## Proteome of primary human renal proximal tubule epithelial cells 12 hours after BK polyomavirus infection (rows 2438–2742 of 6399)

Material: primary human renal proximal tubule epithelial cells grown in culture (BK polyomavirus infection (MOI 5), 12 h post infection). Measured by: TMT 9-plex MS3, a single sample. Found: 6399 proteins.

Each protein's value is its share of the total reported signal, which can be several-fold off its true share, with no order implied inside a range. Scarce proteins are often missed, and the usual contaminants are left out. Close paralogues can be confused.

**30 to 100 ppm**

| symbol | description |
| --- | --- |
| AACS | Acetoacetyl-CoA synthetase |
| AARS2 | Alanine--tRNA ligase, mitochondrial |
| AASS | Alpha-aminoadipic semialdehyde synthase, mitochondrial |
| ABAT | 4-aminobutyrate aminotransferase, mitochondrial |
| ABCB7 | Iron-sulfur clusters transporter ABCB7, mitochondrial |
| ABCC1 | Multidrug resistance-associated protein 1 |
| ABHD10 | Palmitoyl-protein thioesterase ABHD10, mitochondrial |
| ABL1 | Tyrosine-protein kinase ABL1 |
| ABR | Active breakpoint cluster region-related protein |
| ABRAXAS2 | BRISC complex subunit Abraxas 2 |
| ACAD8 | Isobutyryl-CoA dehydrogenase, mitochondrial |
| ACP6 | Lysophosphatidic acid phosphatase type 6 |
| ADA | Adenosine deaminase |
| AGPAT2 | 1-acyl-sn-glycerol-3-phosphate acyltransferase beta |
| AIDA | Axin interactor, dorsalization-associated protein |
| AKAP1 | A-kinase anchor protein 1, mitochondrial |
| ALDOC | Fructose-bisphosphate aldolase C |
| ANKMY2 | Ankyrin repeat and MYND domain-containing protein 2 |
| APBB1IP | Amyloid beta A4 precursor protein-binding family B member 1-interacting protein |
| ARFGAP1 | ADP-ribosylation factor GTPase-activating protein 1 |
| ARFGEF2 | Brefeldin A-inhibited guanine nucleotide-exchange protein 2 |
| ARFIP1 | Arfaptin-1 |
| ARHGEF38 | Rho guanine nucleotide exchange factor 38 |
| ARMCX2 | Armadillo repeat-containing X-linked protein 2 |
| ARMT1 | Damage-control phosphatase ARMT1 |
| ASAP2 | Arf-GAP with SH3 domain, ANK repeat and PH domain-containing protein 2 |
| ASMTL | Probable bifunctional dTTP/UTP pyrophosphatase/methyltransferase protein |
| ATG16L1 | Autophagy-related protein 16-1 |
| ATP1B1 | Sodium/potassium-transporting ATPase subunit beta-1 |
| ATP8A1 | Phospholipid-transporting ATPase IA |
| ATP9B | Probable phospholipid-transporting ATPase IIB |
| AUH | Methylglutaconyl-CoA hydratase, mitochondrial |
| BABAM1 | BRISC and BRCA1-A complex member 1 |
| BAG6 | Large proline-rich protein BAG6 |
| BCL10 | B-cell lymphoma/leukemia 10 |
| BMS1 | Ribosome biogenesis protein BMS1 homolog |
| BUD31 | Protein BUD31 homolog |
| CASP3 | Caspase-3 |
| CCDC137 | Coiled-coil domain-containing protein 137 |
| CCN2 | CCN family member 2 |
| CCS | Copper chaperone for superoxide dismutase |
| CD59 | CD59 glycoprotein |
| CDCP1 | CUB domain-containing protein 1 |
| CEBPZ | CCAAT/enhancer-binding protein zeta |
| CFAP36 | Cilia- and flagella-associated protein 36 |
| CFI | Complement factor I |
| CHCHD4 | Mitochondrial intermembrane space import and assembly protein 40 |
| CHDH | Choline dehydrogenase, mitochondrial |
| CHTOP | Chromatin target of PRMT1 protein |
| CIRBP | Cold-inducible RNA-binding protein |
| CLCN3 | H(+)/Cl(-) exchange transporter 3 |
| CLMN | Calmin |
| CLPB | Mitochondrial disaggregase |
| CLPTM1 | Putative lipid scramblase CLPTM1 |
| COA7 | Cytochrome c oxidase assembly factor 7 |
| COL4A2 | Collagen alpha-2(IV) chain |
| COQ9 | Ubiquinone biosynthesis protein COQ9, mitochondrial |
| COX7C | Cytochrome c oxidase subunit 7C, mitochondrial |
| CPM | Carboxypeptidase M |
| CPNE1 | Copine-1 |
| CRK | Adapter molecule crk |
| CSRP1 | Cysteine and glycine-rich protein 1 |
| CSTF2T | Cleavage stimulation factor subunit 2 tau variant |
| CTBP2 | C-terminal-binding protein 2 |
| CYB5R1 | NADH-cytochrome b5 reductase 1 |
| CYFIP1 | Cytoplasmic FMR1-interacting protein 1 |
| CYP20A1 | Cytochrome P450 20A1 |
| DCTN5 | Dynactin subunit 5 |
| DCXR | L-xylulose reductase |
| DDX19A | ATP-dependent RNA helicase DDX19A |
| DDX31 | ATP-dependent DNA helicase DDX31 |
| DDX39A | ATP-dependent RNA helicase DDX39A |
| DMAP1 | DNA methyltransferase 1-associated protein 1 |
| DNAJA3 | DnaJ homolog subfamily A member 3, mitochondrial |
| DNAJC11 | DnaJ homolog subfamily C member 11 |
| DNAJC2 | DnaJ homolog subfamily C member 2 |
| DTNBP1 | Dysbindin |
| DYNC2H1 | Cytoplasmic dynein 2 heavy chain 1 |
| ECE1 | Endothelin-converting enzyme 1 |
| EDIL3 | EGF-like repeat and discoidin I-like domain-containing protein 3 |
| EFHD2 | EF-hand domain-containing protein D2 |
| EGLN1 | Egl nine homolog 1 |
| EIF2B3 | Translation initiation factor eIF2B subunit gamma |
| EIF4ENIF1 | Eukaryotic translation initiation factor 4E transporter |
| ENOSF1 | Mitochondrial enolase superfamily member 1 |
| EPPK1 | Epiplakin |
| ERAP2 | Endoplasmic reticulum aminopeptidase 2 |
| ERGIC1 | Endoplasmic reticulum-Golgi intermediate compartment protein 1 |
| ERMP1 | Endoplasmic reticulum metallopeptidase 1 |
| ESYT2 | Extended synaptotagmin-2 |
| EXD2 | Exonuclease 3'-5' domain-containing protein 2 |
| EXOC7 | Exocyst complex component 7 |
| FAM136A | Protein FAM136A |
| FAM50A | Protein FAM50A |
| FLRT3 | Leucine-rich repeat transmembrane protein FLRT3 |
| FNBP1 | Formin-binding protein 1 |
| GATAD2B | Transcriptional repressor p66-beta |
| GDAP1 | Ganglioside-induced differentiation-associated protein 1 |
| GET3 | ATPase GET3 |
| GFM2 | Ribosome-releasing factor 2, mitochondrial |
| GGCX | Vitamin K-dependent gamma-carboxylase |
| GLT8D1 | Glycosyltransferase 8 domain-containing protein 1 |
| GMPPB | Mannose-1-phosphate guanylyltransferase catalytic subunit beta |
| GNAQ | Guanine nucleotide-binding protein G(q) subunit alpha |
| GNE | Bifunctional UDP-N-acetylglucosamine 2-epimerase/N-acetylmannosamine kinase |
| GOLT1B | Vesicle transport protein GOT1B |
| GPATCH8 | G patch domain-containing protein 8 |
| GPD1L | Glycerol-3-phosphate dehydrogenase 1-like protein |
| GPRIN3 | G protein-regulated inducer of neurite outgrowth 3 |
| GPX8 | Probable glutathione peroxidase 8 |
| GSK3A | Glycogen synthase kinase-3 alpha |
| GTF2H1 | General transcription factor IIH subunit 1 |
| H1-0 | Histone H1.0 |
| HACL1 | 2-hydroxyacyl-CoA lyase 1 |
| HEATR5B | HEAT repeat-containing protein 5B |
| HECTD3 | E3 ubiquitin-protein ligase HECTD3 |
| HIP1 | Huntingtin-interacting protein 1 |
| HLA-A | HLA class I histocompatibility antigen, A alpha chain |
| HLTF | Helicase-like transcription factor |
| HPS3 | BLOC-2 complex member HPS3 |
| HSPBP1 | Hsp70-binding protein 1 |
| IDI1 | Isopentenyl-diphosphate Delta-isomerase 1 |
| IFT27 | Intraflagellar transport protein 27 homolog |
| IGBP1 | Immunoglobulin-binding protein 1 |
| IK | Protein Red |
| IKBKG | NF-kappa-B essential modulator |
| ILKAP | Integrin-linked kinase-associated serine/threonine phosphatase 2C |
| ITPR1 | Inositol 1,4,5-trisphosphate-gated calcium channel ITPR1 |
| JPT1 | Jupiter microtubule associated homolog 1 |
| KHDRBS3 | KH domain-containing, RNA-binding, signal transduction-associated protein 3 |
| KIDINS220 | Kinase D-interacting substrate of 220 kDa |
| KIF1C | Kinesin-like protein KIF1C |
| KIF23 | Kinesin-like protein KIF23 |
| KIFBP | KIF-binding protein |
| KPNA4 | Importin subunit alpha-3 |
| KYAT1 | Kynurenine--oxoglutarate transaminase 1 |
| LAMTOR5 | Ragulator complex protein LAMTOR5 |
| LANCL2 | LanC-like protein 2 |
| LIMD1 | LIM domain-containing protein 1 |
| LOXL2 | Lysyl oxidase homolog 2 |
| LPIN3 | Phosphatidate phosphatase LPIN3 |
| LRRC41 | Leucine-rich repeat-containing protein 41 |
| LSM14A | Protein LSM14 homolog A |
| LSM2 | U6 snRNA-associated Sm-like protein LSm2 |
| LSM4 | U6 snRNA-associated Sm-like protein LSm4 |
| LUC7L | Putative RNA-binding protein Luc7-like 1 |
| MAEA | Macrophage erythroblast attacher |
| MAP1S | Microtubule-associated protein 1S |
| MAP2 | Microtubule-associated protein 2 |
| MARK1 | Serine/threonine-protein kinase MARK1 |
| MCM5 | DNA replication licensing factor MCM5 |
| MCU | Calcium uniporter protein, mitochondrial |
| METAP2 | Methionine aminopeptidase 2 |
| METTL26 | Methyltransferase-like 26 |
| MFN2 | Mitofusin-2 |
| MIOS | GATOR2 complex protein MIOS |
| MMAB | Corrinoid adenosyltransferase MMAB |
| MMGT1 | ER membrane protein complex subunit 5 |
| MON2 | Protein MON2 homolog |
| MPST | 3-mercaptopyruvate sulfurtransferase |
| MRI1 | Methylthioribose-1-phosphate isomerase |
| MRPL12 | Large ribosomal subunit protein bL12m |
| MRPL4 | Large ribosomal subunit protein uL4m |
| MRPL44 | Large ribosomal subunit protein mL44 |
| MRPS16 | Small ribosomal subunit protein bS16m |
| MRPS28 | Small ribosomal subunit protein bS1m |
| MRTO4 | mRNA turnover protein 4 homolog |
| MTIF3 | Translation initiation factor IF-3, mitochondrial |
| MYO9A | Unconventional myosin-IXa |
| NAGA | Alpha-N-acetylgalactosaminidase |
| NAP1L4 | Nucleosome assembly protein 1-like 4 |
| NAV1 | Neuron navigator 1 |
| NCSTN | Nicastrin |
| NDUFAF4 | NADH dehydrogenase [ubiquinone] 1 alpha subcomplex assembly factor 4 |
| NDUFB10 | NADH dehydrogenase [ubiquinone] 1 beta subcomplex subunit 10 |
| NDUFB3 | NADH dehydrogenase [ubiquinone] 1 beta subcomplex subunit 3 |
| NEDD1 | Protein NEDD1 |
| NFKB2 | Nuclear factor NF-kappa-B p100 subunit |
| NT5C3A | Cytosolic 5'-nucleotidase 3A |
| NUP88 | Nuclear pore complex protein Nup88 |
| OSBPL10 | Oxysterol-binding protein-related protein 10 |
| OSBPL1A | Oxysterol-binding protein-related protein 1 |
| OXNAD1 | Oxidoreductase NAD-binding domain-containing protein 1 |
| P3H1 | Prolyl 3-hydroxylase 1 |
| PCNP | PEST proteolytic signal-containing nuclear protein |
| PCYT2 | Ethanolamine-phosphate cytidylyltransferase |
| PDHX | Pyruvate dehydrogenase protein X component, mitochondrial |
| PDPK1 | 3-phosphoinositide-dependent protein kinase 1 |
| PDZK1IP1 | PDZK1-interacting protein 1 |
| PECR | Peroxisomal trans-2-enoyl-CoA reductase |
| PEX1 | Peroxisomal ATPase PEX1 |
| PGAM5 | Serine/threonine-protein phosphatase PGAM5, mitochondrial |
| PGM2L1 | Glucose 1,6-bisphosphate synthase |
| PHAX | Phosphorylated adapter RNA export protein |
| PI4KB | Phosphatidylinositol 4-kinase beta |
| PIBF1 | Progesterone-induced-blocking factor 1 |
| PIGT | GPI-anchor transamidase component PIGT |
| PIP5K1A | Phosphatidylinositol 4-phosphate 5-kinase type-1 alpha |
| PKLR | Pyruvate kinase PKLR |
| PKP4 | Plakophilin-4 |
| PLAU | Urokinase-type plasminogen activator |
| PLD1 | Phospholipase D1 |
| PLEKHA6 | Pleckstrin homology domain-containing family A member 6 |
| PLEKHM2 | Pleckstrin homology domain-containing family M member 2 |
| PLIN4 | Perilipin-4 |
| PNKP | Bifunctional polynucleotide phosphatase/kinase |
| PNO1 | RNA-binding protein PNO1 |
| PPP1CB | Serine/threonine-protein phosphatase PP1-beta catalytic subunit |
| PPP1R2 | Protein phosphatase inhibitor 2 |
| PPP1R8 | Nuclear inhibitor of protein phosphatase 1 |
| PPP2R1B | Serine/threonine-protein phosphatase 2A 65 kDa regulatory subunit A beta isoform |
| PPP2R3A | Serine/threonine-protein phosphatase 2A regulatory subunit B'' subunit alpha |
| PRORP | Mitochondrial ribonuclease P catalytic subunit |
| PRP4K | Serine/threonine-protein kinase PRP4 homolog |
| PRPF3 | U4/U6 small nuclear ribonucleoprotein Prp3 |
| PRPSAP2 | Phosphoribosyl pyrophosphate synthase-associated protein 2 |
| PSMB6 | Proteasome subunit beta type-6 |
| PSME3 | Proteasome activator complex subunit 3 |
| PTGES3 | Prostaglandin E synthase 3 |
| PTPN6 | Tyrosine-protein phosphatase non-receptor type 6 |
| RAB15 | Ras-related protein Rab-15 |
| RAB1B | Ras-related protein Rab-1B |
| RAD23B | UV excision repair protein RAD23 homolog B |
| RAPH1 | Ras-associated and pleckstrin homology domains-containing protein 1 |
| RASA2 | Ras GTPase-activating protein 2 |
| RBKS | Ribokinase |
| RBM27 | RNA-binding protein 27 |
| RBM33 | RNA-binding protein 33 |
| RDH11 | Retinol dehydrogenase 11 |
| RDH13 | Retinol dehydrogenase 13 |
| REXO4 | RNA exonuclease 4 |
| RHOT1 | Mitochondrial Rho GTPase 1 |
| RNF14 | E3 ubiquitin-protein ligase RNF14 |
| RRP1 | Ribosomal RNA processing protein 1 homolog A |
| RRP8 | Ribosomal RNA-processing protein 8 |
| RUFY3 | Protein RUFY3 |
| SAR1A | Small COPII coat GTPase SAR1A |
| SCLY | Selenocysteine lyase |
| SCO1 | Protein SCO1 homolog, mitochondrial |
| SCO2 | Protein SCO2 homolog, mitochondrial |
| SEC62 | Translocation protein SEC62 |
| SERF2 | Small EDRK-rich factor 2 |
| SETD2 | Histone-lysine N-methyltransferase SETD2 |
| SH3GLB1 | Endophilin-B1 |
| SH3GLB2 | Endophilin-B2 |
| SHANK2 | SH3 and multiple ankyrin repeat domains protein 2 |
| SHROOM2 | Protein Shroom2 |
| SLAIN2 | SLAIN motif-containing protein 2 |
| SLC39A10 | Zinc transporter ZIP10 |
| SMARCE1 | SWI/SNF-related matrix-associated actin-dependent regulator of chromatin subfamily E member 1 |
| SNRPB2 | U2 small nuclear ribonucleoprotein B'' |
| SPG11 | Spatacsin |
| SPRYD7 | SPRY domain-containing protein 7 |
| SRSF11 | Serine/arginine-rich splicing factor 11 |
| SSR4 | Translocon-associated protein subunit delta |
| STAM2 | Signal transducing adapter molecule 2 |
| STX17 | Syntaxin-17 |
| STX4 | Syntaxin-4 |
| TAP2 | Antigen peptide transporter 2 |
| TBC1D2B | TBC1 domain family member 2B |
| TECR | Very-long-chain enoyl-CoA reductase |
| THOC5 | THO complex subunit 5 |
| TINAGL1 | Tubulointerstitial nephritis antigen-like |
| TM9SF4 | Transmembrane 9 superfamily member 4 |
| TMEM181 | Transmembrane protein 181 |
| TMEM192 | Transmembrane protein 192 |
| TMEM263 | Transmembrane protein 263 |
| TMF1 | TATA element modulatory factor |
| TPRN | Taperin |
| TRIM22 | E3 ubiquitin-protein ligase TRIM22 |
| TRIM33 | E3 ubiquitin-protein ligase TRIM33 |
| TSC1 | Hamartin |
| TSC2 | Tuberin |
| TST | Thiosulfate sulfurtransferase |
| TTC28 | Tetratricopeptide repeat protein 28 |
| TTC38 | Tetratricopeptide repeat protein 38 |
| TYMP | Thymidine phosphorylase |
| U2AF1 | Splicing factor U2AF 35 kDa subunit |
| UBE2L3 | Ubiquitin-conjugating enzyme E2 L3 |
| UBE2Q1 | Ubiquitin-conjugating enzyme E2 Q1 |
| UBR5 | E3 ubiquitin-protein ligase UBR5 |
| UEVLD | Ubiquitin-conjugating enzyme E2 variant 3 |
| USP16 | Ubiquitin carboxyl-terminal hydrolase 16 |
| USP48 | Ubiquitin carboxyl-terminal hydrolase 48 |
| VAC14 | Protein VAC14 homolog |
| VLDLR | Very low-density lipoprotein receptor |
| VPS26A | Vacuolar protein sorting-associated protein 26A |
| VPS37A | Vacuolar protein sorting-associated protein 37A |
| VPS50 | Syndetin |
| VTA1 | Vacuolar protein sorting-associated protein VTA1 homolog |
| VWA5A | von Willebrand factor A domain-containing protein 5A |
| WAPL | Wings apart-like protein homolog |
| WASHC2C | WASH complex subunit 2C |
| WDHD1 | WD repeat and HMG-box DNA-binding protein 1 |
| WDR33 | pre-mRNA 3' end processing protein WDR33 |
| WDR45 | WD repeat domain phosphoinositide-interacting protein 4 |
| WDR75 | WD repeat-containing protein 75 |
| WIPF2 | WAS/WASL-interacting protein family member 2 |
| YY1 | Transcriptional repressor protein YY1 |
| ZC3H7B | Zinc finger CCCH domain-containing protein 7B |
| ZHX3 | Zinc fingers and homeoboxes protein 3 |
| ZNFX1 | NFX1-type zinc finger-containing protein 1 |
| ZPR1 | Zinc finger protein ZPR1 |
| ZW10 | Centromere/kinetochore protein zw10 homolog |
| ZZEF1 | Zinc finger ZZ-type and EF-hand domain-containing protein 1 |